== PPOX (Protoporphyrinogen oxidase) in Macaca fascicularis ==

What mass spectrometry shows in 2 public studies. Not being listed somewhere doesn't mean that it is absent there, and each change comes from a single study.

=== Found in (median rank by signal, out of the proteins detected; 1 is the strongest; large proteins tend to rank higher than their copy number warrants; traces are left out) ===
cerebral cortex: rank 2900 of 5300 (1 study)
spinal cord: rank 3200 of 5200 (1 study)

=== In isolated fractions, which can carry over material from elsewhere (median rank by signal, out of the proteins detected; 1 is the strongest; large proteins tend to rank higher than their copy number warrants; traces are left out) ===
cerebral cortex, synaptosomes: rank 2300 of 7900 (1 study)